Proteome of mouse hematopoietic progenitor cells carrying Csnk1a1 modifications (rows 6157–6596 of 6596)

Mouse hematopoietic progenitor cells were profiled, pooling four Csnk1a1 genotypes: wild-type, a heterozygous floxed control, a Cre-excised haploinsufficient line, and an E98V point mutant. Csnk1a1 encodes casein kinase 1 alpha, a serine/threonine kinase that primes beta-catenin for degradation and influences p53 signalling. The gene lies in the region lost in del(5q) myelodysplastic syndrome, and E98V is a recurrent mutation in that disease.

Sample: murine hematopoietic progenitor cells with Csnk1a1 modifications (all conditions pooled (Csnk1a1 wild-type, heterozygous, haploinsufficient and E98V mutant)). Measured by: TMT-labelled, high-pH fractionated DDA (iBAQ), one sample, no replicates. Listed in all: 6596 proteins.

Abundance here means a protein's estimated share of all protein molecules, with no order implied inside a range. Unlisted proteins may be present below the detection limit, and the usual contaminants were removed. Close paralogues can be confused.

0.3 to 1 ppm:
symbol	description
Abca2	ATP-binding cassette sub-family A member 2
Abcg1	ATP-binding cassette sub-family G member 1
Abtb1	Ankyrin repeat and BTB/POZ domain-containing protein 1
Adat3	Probable inactive tRNA-specific adenosine deaminase-like protein 3
Aebp1	Adipocyte enhancer-binding protein 1
Ajuba	LIM domain-containing protein ajuba
Akap11	A kinase anchor protein 11
Ankrd63	Ankyrin repeat domain-containing protein 63
Arhgap5	Rho GTPase-activating protein 5
Arnt/Arnt2	Aryl hydrocarbon receptor nuclear translocator
Asb6	Ankyrin repeat and SOCS box protein 6
Atp7a	Copper-transporting ATPase 1
Avl9	Late secretory pathway protein AVL9 homolog
Bend3	BEN domain-containing protein 3
Brca1	Breast cancer type 1 susceptibility protein homolog
Brip1	Fanconi anemia group J protein homolog
C2cd3	C2 domain-containing protein 3
Ccdc174	Coiled-coil domain-containing protein 174
Cdc42bpg	Serine/threonine-protein kinase MRCK gamma
Cdk5rap1	Mitochondrial tRNA methylthiotransferase CDK5RAP1
Cenpf	Centromere protein F
Cep72	Centrosomal protein of 72 kDa
Chfr	E3 ubiquitin-protein ligase CHFR
Ckap2l	Cytoskeleton-associated protein 2-like
Col4a6	Collagen, type IV, alpha 6
Cry1	Cryptochrome-1
Cyld	Ubiquitin carboxyl-terminal hydrolase CYLD
Cyp4f3/Cyp4f14	Cytochrome P450 4F3
Dennd1a	DENN domain-containing protein 1A
Dennd3	DENN domain-containing protein 3
Dnah1	Dynein axonemal heavy chain 1
Dot1l	Histone-lysine N-methyltransferase, H3 lysine-79 specific
Dus2	tRNA-dihydrouridine(20) synthase [NAD(P)+]-like
Edem1	ER degradation-enhancing alpha-mannosidase-like protein 1
Epc2	Enhancer of polycomb homolog 2
Epg5	Ectopic P granules protein 5 homolog
Fam8a1	Family with sequence similarity 8, member A1
Fastkd1	FAST kinase domain-containing protein 1, mitochondrial
Fbxo4	F-box only protein 4
Fem1b	Protein fem-1 homolog B
Flywch1	FLYWCH-type zinc finger-containing protein 1
Frmd4a	FERM domain-containing protein 4A
Fyco1	FYVE and coiled-coil domain-containing protein 1
Gbp3	Guanylate-binding protein 3
Ggcx	Vitamin K-dependent gamma-carboxylase
Gpatch11	G patch domain-containing protein 11
Gpn3	GPN-loop GTPase 3
Gramd1a	Protein Aster-A
Gramd1b	Protein Aster-B
Gtpbp2	GTP-binding protein 2
Hdac7	Histone deacetylase 7
Hdc	Histidine decarboxylase
Hinfp	Histone H4 transcription factor
Hip1r	Huntingtin-interacting protein 1-related protein
Homer1	Homer protein homolog 1
Hs6st1	Heparan-sulfate 6-O-sulfotransferase 1
Ifrd1	Interferon-related developmental regulator 1
Ift140	Intraflagellar transport protein 140 homolog
Igf1r	Insulin-like growth factor 1 receptor
Igsf8	Immunoglobulin superfamily member 8
Inf2	Inverted formin-2
Ino80d	INO80 complex subunit D
Iqcb1	IQ calmodulin-binding motif-containing protein 1
Itfg1	T-cell immunomodulatory protein
Itga2b	Integrin alpha-IIb
Kat2a	Histone acetyltransferase KAT2A
Kbtbd2	Kelch repeat and BTB domain-containing protein 2
Kif18b	Kinesin-like protein KIF18B
Kif1b/Kif1c	Kinesin-like protein KIF1B
Klhl25	Kelch-like protein 25
Kmt2a	Histone-lysine N-methyltransferase 2A
Kmt2d	Histone-lysine N-methyltransferase 2D
Krit1	Krev interaction trapped protein 1
Lipe	Hormone-sensitive lipase
Lipt1	Lipoyl amidotransferase LIPT1, mitochondrial
Lmtk2	Serine/threonine-protein kinase LMTK2
Lrrc8d	Volume-regulated anion channel subunit LRRC8D
Lrriq1	Leucine-rich repeat- and IQ domain-containing protein 1
Mcoln1	Mucolipin-1
Mfsd8	Major facilitator superfamily domain-containing protein 8
Mga	MAX gene-associated protein
Mib2	E3 ubiquitin-protein ligase MIB2
Mmtag2	Multiple myeloma tumor-associated protein 2 homolog
Mprip	Myosin phosphatase Rho-interacting protein
Mtcl2	Microtubule cross-linking factor 2
Mtrf1	Peptide chain release factor 1, mitochondrial
Natd1	Protein NATD1
Nav1	Neuron navigator 1
Nek1	Serine/threonine-protein kinase Nek1
Nek4	Serine/threonine-protein kinase Nek4
Nes	Nestin
Nf1	Neurofibromin
Ngrn	Neugrin
Nhlrc3	NHL repeat-containing protein 3
Nhsl2	NHS-like protein 2
Nlrx1	NLR family member X1
Nphp1	Nephrocystin-1
Nr2c1	Nuclear receptor subfamily 2 group C member 1
Nrp2	Neuropilin-2
Ofd1	Centriole and centriolar satellite protein OFD1
Ogfrl1	Opioid growth factor receptor-like protein 1
Panx1	Pannexin-1
Parp14	Protein mono-ADP-ribosyltransferase PARP14
Pced1b	PC-esterase domain-containing protein 1B
Pex13	Peroxisomal membrane protein PEX13
Phldb3	Pleckstrin homology like domain, family B, member 3
Pi4k2b	Phosphatidylinositol 4-kinase type 2-beta
Pigq	Phosphatidylinositol N-acetylglucosaminyltransferase subunit Q
Pja2	E3 ubiquitin-protein ligase Praja-2
Plagl2	PLAGL2
Plcb3	1-phosphatidylinositol 4,5-bisphosphate phosphodiesterase beta-3
Plxnc1	Plexin-C1
Pnpla8	Calcium-independent phospholipase A2-gamma
Pnrc1	Proline-rich nuclear receptor coactivator 1
Poc5	Centrosomal protein POC5
Ppm1h	Protein phosphatase 1H
Ppp1r37	Protein phosphatase 1 regulatory subunit 37
Pyroxd1	Pyridine nucleotide-disulfide oxidoreductase domain-containing protein 1
Q3TEI4	Uncharacterized protein C15orf39 homolog
Q9D2X8	Uncharacterized protein C8orf76 homolog
R3hcc1l	Coiled-coil domain-containing protein R3HCC1L
Rcbtb2	RCC1 and BTB domain-containing protein 2
Rffl	E3 ubiquitin-protein ligase rififylin
Rfx7	DNA-binding protein RFX7
Rhof	Rho-related GTP-binding protein RhoF
Ric1	Guanine nucleotide exchange factor subunit RIC1
Rlf	Rearranged L-myc fusion sequence
Rmi1	RecQ-mediated genome instability protein 1
Rnf115	E3 ubiquitin-protein ligase RNF115
Rnf169	E3 ubiquitin-protein ligase RNF169
Rnf34	E3 ubiquitin-protein ligase RNF34
Rnf8	E3 ubiquitin-protein ligase RNF8
Rpp21	Ribonuclease P protein subunit p21
Sacs	Sacsin
Samd9l	Sterile alpha motif domain-containing protein 9-like
Scaper	S phase cyclin A-associated protein in the ER
Scin	Scinderin
Senp6	Sentrin-specific protease 6
Sfmbt1	Scm-like with four MBT domains protein 1
Sh3bp5l	SH3 domain-binding protein 5-like
Slain2	SLAIN motif-containing protein 2
Slc30a1	Proton-coupled zinc antiporter SLC30A1
Slc30a6	Zinc transporter 6
Snapc2	snRNA-activating protein complex subunit 2
Stard5	StAR-related lipid transfer protein 5
Stard7	StAR-related lipid transfer protein 7, mitochondrial
Stxbp4	Syntaxin-binding protein 4
Sumf1	Formylglycine-generating enzyme
Suv39h2	Histone-lysine N-methyltransferase SUV39H2
Taf1c	TATA box-binding protein-associated factor RNA polymerase I subunit C
Talpid3	Protein TALPID3
Tbc1d1	TBC1 domain family member 1
Tespa1	Protein TESPA1
Tgfbrap1	Transforming growth factor-beta receptor-associated protein 1
Thap4	Peroxynitrite isomerase THAP4
Ticam2	TIR domain-containing adapter molecule 2
Tnfrsf14	Tumor necrosis factor receptor superfamily member 14
Tnk2	Activated CDC42 kinase 1
Tnks	Poly [ADP-ribose] polymerase tankyrase-1
Trappc9	Trafficking protein particle complex subunit 9
Trit1	tRNA dimethylallyltransferase
Trmt44	Probable tRNA (uracil-O(2)-)-methyltransferase
Trub2	Pseudouridylate synthase TRUB2, mitochondrial
Tspyl1	Testis-specific Y-encoded-like protein 1
Tsr3	18S rRNA aminocarboxypropyltransferase
Tubgcp6	Gamma-tubulin complex component 6
Ubn1	Ubinuclein-1
Ubr3	E3 ubiquitin-protein ligase UBR3
Usp22	Ubiquitin carboxyl-terminal hydrolase 22
Vps13b	Intermembrane lipid transfer protein VPS13B
Vps13d	Vacuolar protein sorting 13D
Wdr62	WD repeat-containing protein 62
Xiap	E3 ubiquitin-protein ligase XIAP
Zbtb17	Zinc finger and BTB domain-containing protein 17
Zbtb40	Zinc finger and BTB domain containing 40
Zc4h2	Zinc finger C4H2 domain-containing protein
Zcchc2	Zinc finger CCHC domain-containing protein 2
Zdhhc5	Palmitoyltransferase ZDHHC5
Zfp175	Zinc finger protein 175
Zfp358	Zinc finger protein 358
Zfp397	Zinc finger protein 397
Zfp407	Zinc finger protein 407
Zfp84	Zinc finger protein 84
Zfp955a	Zinc finger protein 422, related sequence 1
Znf106	Zinc finger protein 106
Znf512b	
Znf516	Zinc finger protein 516
Znf568	Zinc finger protein 568
Znf574	Zinc finger protein 574
Znf692	Zinc finger protein 692

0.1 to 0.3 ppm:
symbol	name
Abca1	Phospholipid-transporting ATPase ABCA1
Abl1	Tyrosine-protein kinase ABL1
Abtb3	Ankyrin repeat- and BTB/POZ domain-containing protein 3
Adipor1	Adiponectin receptor protein 1
Aggf1	Angiogenic factor with G patch and FHA domains 1
Ahdc1	Transcription factor Gibbin
Ambra1	Activating molecule in BECN1-regulated autophagy protein 1
Ankib1	Ankyrin repeat and IBR domain-containing protein 1
Ankrd11	Ankyrin repeat domain-containing protein 11
Ankrd26	Ankyrin repeat domain-containing protein 26
Ap5b1	AP-5 complex subunit beta-1
Ap5z1	AP-5 complex subunit zeta-1
Apobec1	C->U-editing enzyme APOBEC-1
Arhgap35	Rho GTPase-activating protein 35
Arhgef11	Rho guanine nucleotide exchange factor 11
Armc5	Armadillo repeat-containing protein 5
Armcx4	Armadillo repeat containing, X-linked 4
Aspm	Abnormal spindle-like microcephaly-associated protein homolog
Asxl2	Putative Polycomb group protein ASXL2
Atg13	Autophagy-related protein 13
Bahd1	Bromo adjacent homology domain-containing 1 protein
Baiap2	BAR/IMD domain-containing adapter protein 2
Bcat1	Branched-chain-amino-acid aminotransferase, cytosolic
Bcor	BCL-6 corepressor
Bltp2	Bridge-like lipid transfer protein family member 2
Bltp3b	Bridge-like lipid transfer protein family member 3B
Brca2	Breast cancer type 2 susceptibility protein homolog
Btbd9	BTB/POZ domain-containing protein 9
Bub1	Mitotic checkpoint serine/threonine-protein kinase BUB1
Bud13	BUD13 homolog
Camsap1	Calmodulin-regulated spectrin-associated protein 1
Ccdc88c	Protein Daple
Cchcr1	Coiled-coil alpha-helical rod protein 1
Ccpg1	Cell cycle progression protein 1
Cenpi	Centromere protein I
Cenpt	Centromere protein T
Cep192	Centrosomal protein 192
Cep350	Centrosome-associated protein 350
Cep68	Centrosomal protein of 68 kDa
Cep70	Centrosomal protein of 70 kDa
Cep83	Centrosomal protein of 83 kDa
Cfap97	Cilia- and flagella-associated protein 97
Cic	Protein capicua homolog
Cnot6	CCR4-NOT transcription complex subunit 6
Col1a2	Collagen alpha-2(I) chain
Cramp1	Protein cramped-like
Cyp4v2	Cytochrome P450 4V2
Dop1b	Protein DOP1B
Edrf1	Erythroid differentiation-related factor 1
Emsy	BRCA2-interacting transcriptional repressor EMSY
Evl	Ena/VASP-like protein
F7	Coagulation factor VII
Fam184a	Family with sequence similarity 184, member A
Fam193a	Protein FAM193A
Fanca	Fanconi anemia group A protein homolog
Fancl	E3 ubiquitin-protein ligase FANCL
Fbh1	F-box DNA helicase 1
Fbxl17	F-box/LRR-repeat protein 17
Fbxl18	F-box and leucine-rich repeat protein 18
Fcho2	F-BAR domain only protein 2
Firrm	FIGNL1-interacting regulator of recombination and mitosis
Fut11	GDP-fucose protein O-fucosyltransferase 4
Fv1	Friend virus susceptibility protein 1
Gan	Gigaxonin
Ganc	Neutral alpha-glucosidase C
Ggnbp2	Gametogenetin-binding protein 2
Gpank1	G patch domain and ankyrin repeat-containing protein 1
Herc1	HECT-type E3 ubiquitin transferase
Ice2	Little elongation complex subunit 2
Ifnar1	Interferon alpha/beta receptor 1
Inpp5f	Phosphatidylinositide phosphatase SAC2
Iqce	IQ domain-containing protein E
Irs2	Insulin receptor substrate 2
Itpkc	Inositol-trisphosphate 3-kinase C
Jade1	Protein Jade-1
Jmjd7	Bifunctional peptidase and (3S)-lysyl hydroxylase Jmjd7
Kctd10	BTB/POZ domain-containing adapter for CUL3-mediated RhoA degradation protein 3
Kdm1b	Lysine-specific histone demethylase 1B
Kiaa0753	Protein moonraker
Kif18a	Kinesin-like protein KIF18A
Klhdc3	Kelch domain-containing protein 3
Klhl11	Kelch-like protein 11
Kmt2e	Inactive histone-lysine N-methyltransferase 2E
Knl1	Outer kinetochore KNL1 complex subunit KNL1
Kyat1	Kynurenine--oxoglutarate transaminase 1
Llgl1	Lethal(2) giant larvae protein homolog 1
Lrrc45	Leucine-rich repeat-containing protein 45
Ltbp3	Latent-transforming growth factor beta-binding protein 3
Lztr1	Leucine-zipper-like transcriptional regulator 1
Map3k1	Mitogen-activated protein kinase kinase kinase 1
Map3k3	Mitogen-activated protein kinase kinase kinase 3
Mbtps1	Membrane-bound transcription factor site-1 protease
Mgat4b	Alpha-1,3-mannosyl-glycoprotein 4-beta-N-acetylglucosaminyltransferase B
Mical3	[F-actin]-monooxygenase MICAL3
Micall1	MICAL-like protein 1
Mllt10	Protein AF-10
Mms22l	Protein MMS22-like
Mon1a	Vacuolar fusion protein MON1 homolog A
Myo19	Unconventional myosin-XIX
N4bp1	NEDD4-binding protein 1
Naip2/Naip7/Naip5/…	Baculoviral IAP repeat-containing protein 1b
Neb	Nebulin
Neurl4	Neuralized-like protein 4
Nlrc4	NLR family CARD domain-containing protein 4
Notch2	Neurogenic locus notch homolog protein 2
Npat	Protein NPAT
Nprl3	GATOR1 complex protein NPRL3
Nrg1	Pro-neuregulin-1, membrane-bound isoform
Ogg1	N-glycosylase/DNA lyase
Parp4	Protein mono-ADP-ribosyltransferase PARP4
Pdcd2l	Programmed cell death protein 2-like
Peak1	Inactive tyrosine-protein kinase PEAK1
Per1	Period circadian protein homolog 1
Pgghg	Protein-glucosylgalactosylhydroxylysine glucosidase
Pigo	GPI ethanolamine phosphate transferase 3, catalytic subunit
Plekhg5	Pleckstrin homology domain-containing family G member 5
Poc1b	POC1 centriolar protein homolog B
Pomgnt1	Protein O-linked-mannose beta-1,2-N-acetylglucosaminyltransferase 1
Prdm15	PR domain zinc finger protein 15
Ptov1	Prostate tumor-overexpressed gene 1 protein homolog
Ptpn22	Tyrosine-protein phosphatase non-receptor type 22
Ralgapa2	Ral GTPase-activating protein subunit alpha-2
Ralgps2	Ras-specific guanine nucleotide-releasing factor RalGPS2
Rbl2	Retinoblastoma-like protein 2
Retreg3	Reticulophagy regulator 3
Rexo1	RNA exonuclease 1 homolog
Rfwd3	E3 ubiquitin-protein ligase RFWD3
Rfx3	Transcription factor RFX3
Rgs3	Regulator of G-protein signaling 3
Rnf26	E3 ubiquitin-protein ligase RNF26
Rpgrip1l	Protein fantom
Ryr1	Ryanodine receptor 1
Scmh1	Polycomb protein SCMH1
Sdccag8	Serologically defined colon cancer antigen 8 homolog
Secisbp2l	Selenocysteine insertion sequence-binding protein 2-like
Sfi1	Protein SFI1 homolog
Ski	Ski oncogene
Slc4a2	Anion exchange protein 2
Snapc4	snRNA-activating protein complex subunit 4
Sntb1	Beta-1-syntrophin
Spg11	Spatacsin
Stat4	Signal transducer and activator of transcription 4
Stxbp1	Syntaxin-binding protein 1
Syne1	Nesprin-1
Sytl1	Synaptotagmin-like protein 1
Tbc1d8b	TBC1 domain family member 8B
Tcp11l2	T-complex protein 11-like protein 2
Tecpr1	Tectonin beta-propeller repeat-containing protein 1
Tet2	Methylcytosine dioxygenase TET2
Tet3	Methylcytosine dioxygenase TET3
Thumpd2	U6 snRNA (guanine-N(2))-methyltransferase THUMPD2
Tmem108	Transmembrane protein 108
Tnrc6a	Trinucleotide repeat-containing gene 6A protein
Topors	E3 ubiquitin-protein ligase Topors
Trim24	Transcription intermediary factor 1-alpha
Txnrd3	Thioredoxin reductase 3
Ubap1	Ubiquitin-associated protein 1
Ube3b	Ubiquitin-protein ligase E3B
Usp33	Ubiquitin carboxyl-terminal hydrolase 33
Whamm	WASP homolog-associated protein with actin, membranes and microtubules
Xpr1	Solute carrier family 53 member 1
Xrcc3	DNA repair protein XRCC3
Yod1	Ubiquitin thioesterase OTU1
Zbed4	Zinc finger BED domain-containing protein 4
Zbtb1	Zinc finger and BTB domain-containing protein 1
Zbtb10	Zinc finger and BTB domain containing 10
Zbtb34	Zinc finger and BTB domain containing 34
Zbtb48	Zinc finger and BTB domain-containing protein 48
Zfc3h1	Zinc finger, C3H1-type containing
Zfp169	Zinc finger protein 169
Zfp646	Zinc finger protein 646
Zfp719	Zinc finger protein 719
Zfp764	Zinc finger protein 764
Zfp984	Zinc finger protein 984
Znf12	Zinc finger protein 12
Znf318	Zinc finger protein 318
Znf513	Zinc finger protein 513
Znf518a	Zinc finger protein 518A
Zranb3	DNA annealing helicase and endonuclease ZRANB3

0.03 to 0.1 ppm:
symbol	name
Abca3	Phospholipid-transporting ATPase ABCA3
Acap3	Arf-GAP with coiled-coil, ANK repeat and PH domain-containing protein
Aff1	AF4/FMR2 family member 1
Afg1l	AFG1-like ATPase
Agtpbp1	Cytosolic carboxypeptidase 1
Ano8	Anoctamin-8
Arhgap21	Rho GTPase-activating protein 21
Atg16l2	Protein Atg16l2
Atg4c	Cysteine protease ATG4C
Bltp1	Bridge-like lipid transfer protein family member 1
Ccdc136	Coiled-coil domain-containing protein 136
Ccdc186	Coiled-coil domain-containing protein 186
Cdk10	Cyclin-dependent kinase 10
Dennd1b	DENN domain-containing protein 1B
Disc1	Disrupted in schizophrenia 1 homolog
Dnmbp	Dynamin-binding protein
Dusp7	Dual specificity protein phosphatase 7
Faap100	Fanconi anemia core complex-associated protein 100
Farp1	FERM, ARHGEF and pleckstrin domain-containing protein 1
Fkbpl	FK506-binding protein-like
Gba2	Non-lysosomal glucosylceramidase
Gimap8	GTPase IMAP family member 8
Gpam	Glycerol-3-phosphate acyltransferase 1, mitochondrial
Igfbp4	Insulin-like growth factor-binding protein 4
Itpkb	Kinase
Itsn1	Intersectin-1
Kat6a	Histone acetyltransferase KAT6A
Kctd3	BTB/POZ domain-containing protein KCTD3
Kmt2c	Histone-lysine N-methyltransferase 2C
Lrp8	Low-density lipoprotein receptor-related protein 8
Nckipsd	NCK-interacting protein with SH3 domain
Plekhg2/Plekhg3	Pleckstrin homology domain-containing family G member 2
Pold4	DNA polymerase delta subunit 4
Poli	DNA polymerase iota
Ppp1r13l	RelA-associated inhibitor
Rnf6	E3 ubiquitin-protein ligase RNF6
Rrn3	RNA polymerase I-specific transcription initiation factor RRN3
Sh3pxd2b	SH3 and PX domain-containing protein 2B
Slf1	SMC5-SMC6 complex localization factor protein 1
Snx29	Sorting nexin-29
Sorl1	Sortilin-related receptor
Spice1	Spindle and centriole-associated protein 1
Ssh1	Protein phosphatase Slingshot homolog 1
Syne2	Nesprin-2
Szt2	KICSTOR complex protein SZT2
Tnrc18	Trinucleotide repeat-containing gene 18 protein
Trappc10	Trafficking protein particle complex subunit 10
Ttn	Titin
Ubxn2a	UBX domain-containing protein 2A
Zfp157	Zinc finger protein 157
Zfp236	Zinc finger protein 236
Zfp623	Brain specific protein 5
Zfp994	Zinc finger protein 994
Zfyve26	Zinc finger FYVE domain-containing protein 26
Znf445	Zinc finger protein 445
Znf507	Zinc finger protein 507
Zswim3	Zinc finger SWIM domain-containing protein 3

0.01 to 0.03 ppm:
gene	description
Aasdh	Beta-alanine-activating enzyme
Apc	Adenomatous polyposis coli protein
Eif2ak3	Eukaryotic translation initiation factor 2-alpha kinase 3
Ltbp1	Latent-transforming growth factor beta-binding protein 1
Nlrc5	Protein NLRC5
Plppr3	Phospholipid phosphatase-related protein type 3
Plscr4	Phospholipid scramblase 4
Polk	DNA polymerase kappa
Snrnp48	U11/U12 small nuclear ribonucleoprotein 48 kDa protein
Taf1a	TATA box-binding protein-associated factor RNA polymerase I subunit A
Tmem131l	Transmembrane protein 131-like
Zc3h3	Zinc finger CCCH domain-containing protein 3

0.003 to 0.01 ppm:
gene_name	description
Bdp1	Transcription factor TFIIIB component B'' homolog
Ift172	Intraflagellar transport protein 172 homolog